# Cyclic nucleotide-binding domain-containing protein (VC_0300), Vibrio cholerae [Q9KV57]

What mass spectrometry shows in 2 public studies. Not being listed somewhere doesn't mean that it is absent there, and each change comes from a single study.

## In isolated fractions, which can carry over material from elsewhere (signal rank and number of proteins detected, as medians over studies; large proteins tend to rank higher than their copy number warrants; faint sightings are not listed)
- cultured cells, membranes; rank 220 of 1700 (1 study)

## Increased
- Vibrio cholerae cells | rpoN knockout vs wild type | 2.4x (n=4)
- Vibrio cholerae cells | luxO knockout vs wild type | 2.1x (n=4)

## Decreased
- Vibrio cholerae cells | luxO and hapR double knockout vs luxO knockout | 1.9x (n=4)